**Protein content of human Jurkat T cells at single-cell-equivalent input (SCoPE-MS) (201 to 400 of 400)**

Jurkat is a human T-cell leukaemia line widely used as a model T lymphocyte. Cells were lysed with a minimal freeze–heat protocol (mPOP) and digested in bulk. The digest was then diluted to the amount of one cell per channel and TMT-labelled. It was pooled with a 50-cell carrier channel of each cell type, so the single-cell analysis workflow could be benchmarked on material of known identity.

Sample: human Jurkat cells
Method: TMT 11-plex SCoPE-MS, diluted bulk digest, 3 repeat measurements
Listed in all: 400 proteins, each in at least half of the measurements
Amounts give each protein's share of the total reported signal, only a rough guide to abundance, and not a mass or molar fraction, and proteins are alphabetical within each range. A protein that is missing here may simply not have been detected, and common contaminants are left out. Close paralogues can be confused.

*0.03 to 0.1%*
AARS1, Alanine--tRNA ligase, cytoplasmic
ACAT1, Acetyl-CoA acetyltransferase, mitochondrial
ADH5, Alcohol dehydrogenase class-3
AK2, Adenylate kinase 2, mitochondrial
ANXA2/ANXA2P2, Annexin A2
ARF1/ARF3/ARF5, ADP-ribosylation factor 1
ARHGDIA, Rho GDP-dissociation inhibitor 1
ATIC, Bifunctional purine biosynthesis protein ATIC
ATP5PD, ATP synthase peripheral stalk subunit d, mitochondrial
CACYBP, Calcyclin-binding protein
CANX, Calnexin
CAPZB, F-actin-capping protein subunit beta
CDC42, Cell division control protein 42 homolog
CLIC1, Chloride intracellular channel protein 1
COX5B, Cytochrome c oxidase subunit 5B, mitochondrial
CS, Citrate synthase, mitochondrial
DARS1, Aspartate--tRNA ligase, cytoplasmic
DBI, Acyl-CoA-binding protein
EIF4H, Eukaryotic translation initiation factor 4H
ERH, Enhancer of rudimentary homolog
ETFA, Electron transfer flavoprotein subunit alpha, mitochondrial
FBL, rRNA 2'-O-methyltransferase fibrillarin
FH, Fumarate hydratase, mitochondrial
FKBP1A, Peptidyl-prolyl cis-trans isomerase FKBP1A
GLUD1/GLUD2, Glutamate dehydrogenase 1, mitochondrial
GMFG/GMFB, Glia maturation factor gamma
HADHA, Trifunctional enzyme subunit alpha, mitochondrial
HDGF, Hepatoma-derived growth factor
HMGN1, Non-histone chromosomal protein HMG-14
HNRNPDL, Heterogeneous nuclear ribonucleoprotein D-like
HNRNPF, Heterogeneous nuclear ribonucleoprotein F
IDH2, Isocitrate dehydrogenase [NADP], mitochondrial
KHSRP, Far upstream element-binding protein 2
LGALS1, Galectin-1
MACROH2A1, Core histone macro-H2A.1
MCM4, DNA replication licensing factor MCM4
NARS1, Asparagine--tRNA ligase, cytoplasmic
NASP, Nuclear autoantigenic sperm protein
NUDC, Nuclear migration protein nudC
PHB1, Prohibitin 1
PHB2, Prohibitin-2
PPIB, Peptidyl-prolyl cis-trans isomerase B
PRDX6, Peroxiredoxin-6
PSMA1, Proteasome subunit alpha type-1
PSMA3, Proteasome subunit alpha type-3
PSMA5, Proteasome subunit alpha type-5
PSMA6, Proteasome subunit alpha type-6
PSMB7, Proteasome subunit beta type-7
PSME1, Proteasome activator complex subunit 1
PTGES3, Prostaglandin E synthase 3
RAB10/RAB13, Ras-related protein Rab-10
RAB1A/RAB1B/RAB8B/…, Ras-related protein Rab-1A
RAP1A/RAP1B/RAP1BL, Ras-related protein Rap-1A
RCC2, Protein RCC2
RNH1, Ribonuclease inhibitor
RPL19, Large ribosomal subunit protein eL19
RPL27, Large ribosomal subunit protein eL27
RPL29, Large ribosomal subunit protein eL29
RPL36, Large ribosomal subunit protein eL36
RPL9, Large ribosomal subunit protein uL6
RPLP2, Large ribosomal subunit protein P2
RPS10/RPS10P5/PLEC, Small ribosomal subunit protein eS10
RPS24, Small ribosomal subunit protein eS24
RPS28, Small ribosomal subunit protein eS28
RPS5, Small ribosomal subunit protein uS7
RPS8, Small ribosomal subunit protein eS8
RRBP1, Ribosome-binding protein 1
S100A11, Protein S100-A11
SHMT2, Serine hydroxymethyltransferase, mitochondrial
SND1, Staphylococcal nuclease domain-containing protein 1
SNRPA/SNRPB2, U1 small nuclear ribonucleoprotein A
SRSF1, Serine/arginine-rich splicing factor 1
SRSF3, Serine/arginine-rich splicing factor 3
SRSF6, Serine/arginine-rich splicing factor 6
TAF15, TATA-binding protein-associated factor 2N
TBCA, Tubulin-specific chaperone A
TRA2B, Transformer-2 protein homolog beta
UBE2N/UBE2NL, Ubiquitin-conjugating enzyme E2 N
VDAC1, Non-selective voltage-gated ion channel VDAC1
VDAC2, Non-selective voltage-gated ion channel VDAC2

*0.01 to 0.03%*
ACADM, Medium-chain specific acyl-CoA dehydrogenase, mitochondrial
ANXA1, Annexin A1
APRT, Adenine phosphoribosyltransferase
CAPZA1/CAPZA2, F-actin-capping protein subunit alpha-1
CBX3, Chromobox protein homolog 3
CD47, Leukocyte surface antigen CD47
CLTC, Clathrin heavy chain 1
DDOST, Dolichyl-diphosphooligosaccharide--protein glycosyltransferase 48 kDa subunit
DLD, Dihydrolipoyl dehydrogenase, mitochondrial
DUT, Deoxyuridine 5'-triphosphate nucleotidohydrolase, mitochondrial
ECH1, Delta(3,5)-Delta(2,4)-dienoyl-CoA isomerase, mitochondrial
EEF1D, Elongation factor 1-delta
ELAVL1, ELAV-like protein 1
ELOB, Elongin-B
EPRS1, Bifunctional glutamate/proline--tRNA ligase
FKBP4, Peptidyl-prolyl cis-trans isomerase FKBP4
GANAB, Neutral alpha-glucosidase AB
GDI2, Rab GDP dissociation inhibitor beta
GLO1, Lactoylglutathione lyase
GSTO1, Glutathione S-transferase omega-1
H1-0, Histone H1.0
HADHB, Trifunctional enzyme subunit beta, mitochondrial
HNRNPR, Heterogeneous nuclear ribonucleoprotein R
HSD17B10, 3-hydroxyacyl-CoA dehydrogenase type-2
HYOU1, Hypoxia up-regulated protein 1
ILF3, Interleukin enhancer-binding factor 3
LRRC59, Leucine-rich repeat-containing protein 59
MCM3, DNA replication licensing factor MCM3
MCM6, DNA replication licensing factor MCM6
MCM7, DNA replication licensing factor MCM7
MTHFD1, C-1-tetrahydrofolate synthase, cytoplasmic
NUCKS1, Nuclear ubiquitous casein and cyclin-dependent kinase substrate 1
NUDT21, Cleavage and polyadenylation specificity factor subunit 5
PARP1, Poly [ADP-ribose] polymerase 1
PDCD6IP, Programmed cell death 6-interacting protein
PDIA4, Protein disulfide-isomerase A4
PDIA6, Protein disulfide-isomerase A6
PPA1, Inorganic pyrophosphatase
PPP2R1A, Serine/threonine-protein phosphatase 2A 65 kDa regulatory subunit A alpha isoform
PRPF19, Pre-mRNA-processing factor 19
PRPS1/PRPS2, Ribose-phosphate pyrophosphokinase 1
PSMA4, Proteasome subunit alpha type-4
PSMA7, Proteasome subunit alpha type-7
PTPRC, Receptor-type tyrosine-protein phosphatase C
RAB11A/RAB11B, Ras-related protein Rab-11A
RPL22, Large ribosomal subunit protein eL22
SH3BGRL, Adapter SH3BGRL
SRSF2/SRSF8, Serine/arginine-rich splicing factor 2
ST13/ST13P5/ST13P4, Hsc70-interacting protein
SUPT16H, FACT complex subunit SPT16
TCEA1, Transcription elongation factor A protein 1
TMSB10, Thymosin beta-10
VAPA, Vesicle-associated membrane protein-associated protein A
VAT1, Synaptic vesicle membrane protein VAT-1 homolog
YBX1, Y-box-binding protein 1

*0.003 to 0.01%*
ACLY, ATP-citrate synthase
AHCY, Adenosylhomocysteinase
ANP32B, Acidic leucine-rich nuclear phosphoprotein 32 family member B
ANXA5, Annexin A5
ATP5F1C, ATP synthase F(1) complex subunit gamma, mitochondrial
ATP5F1D, ATP synthase F(1) complex subunit delta, mitochondrial
CES1, Liver carboxylesterase 1
CHCHD3, MICOS complex subunit MIC19
CLTA, Clathrin light chain A
CPSF6, Cleavage and polyadenylation specificity factor subunit 6
CYCS, Cytochrome c
DHX9, ATP-dependent RNA helicase A
EIF3B, Eukaryotic translation initiation factor 3 subunit B
EZR, Ezrin
HNRNPH1/HNRNPH2, Heterogeneous nuclear ribonucleoprotein H
HP1BP3, Heterochromatin protein 1-binding protein 3
IDH1, Isocitrate dehydrogenase [NADP] cytoplasmic
IMMT, MICOS complex subunit MIC60
KHDRBS2/KHDRBS1/KHDRBS3, KH domain-containing, RNA-binding, signal transduction-associated protein 2
LONP1, Lon protease homolog, mitochondrial
NACA, Nascent polypeptide-associated complex subunit alpha
NHERF1, Na(+)/H(+) exchange regulatory cofactor NHE-RF1
PCMT1, Protein-L-isoaspartate(D-aspartate) O-methyltransferase
PDHB, Pyruvate dehydrogenase E1 component subunit beta, mitochondrial
PRKDC, DNA-dependent protein kinase catalytic subunit
RAB7A, Ras-related protein Rab-7a
RALY, RNA-binding protein Raly
RPS20, Small ribosomal subunit protein uS10
RUVBL1, RuvB-like 1
RUVBL2, RuvB-like 2
SAFB2/SAFB, Scaffold attachment factor B2
SF3B2, Splicing factor 3B subunit 2
SMS, Spermine synthase
SRM, Spermidine synthase
SRP9, Signal recognition particle 9 kDa protein
TMPO, Lamina-associated polypeptide 2, isoforms beta/gamma
U2AF2, Splicing factor U2AF 65 kDa subunit
UBE2L3/UBE2L5, Ubiquitin-conjugating enzyme E2 L3
UBE2V1/UBE2V2, Ubiquitin-conjugating enzyme E2 variant 1

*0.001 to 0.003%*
ANP32E, Acidic leucine-rich nuclear phosphoprotein 32 family member E
ARPC4, Actin-related protein 2/3 complex subunit 4
BOLA2, BolA-like protein 2
CDC37, Hsp90 co-chaperone Cdc37
CNDP2, Cytosolic non-specific dipeptidase
DNAJC8, DnaJ homolog subfamily C member 8
FERMT3, Fermitin family homolog 3
FKBP5, Peptidyl-prolyl cis-trans isomerase FKBP5
GART, Trifunctional purine biosynthetic protein adenosine-3
GNG5, Guanine nucleotide-binding protein G(I)/G(S)/G(O) subunit gamma-5
KPNB1, Importin subunit beta-1
LMNA, Prelamin-A/C
PDHA1, Pyruvate dehydrogenase E1 component subunit alpha, somatic form, mitochondrial
PLIN3, Perilipin-3
RPN1, Dolichyl-diphosphooligosaccharide--protein glycosyltransferase subunit 1
SNU13, NHP2-like protein 1

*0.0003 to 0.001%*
ACTR2, Actin-related protein 2
ANXA11, Annexin A11
APMAP, Adipocyte plasma membrane-associated protein
EIF4A3, Eukaryotic initiation factor 4A-III
GLRX3, Glutaredoxin-3
NSFL1C, NSFL1 cofactor p47
RPA2, Replication protein A 32 kDa subunit
SLC25A6, ADP/ATP translocase 3
TBCB, Tubulin-folding cofactor B
U2AF1/XYLT1, Splicing factor U2AF 35 kDa subunit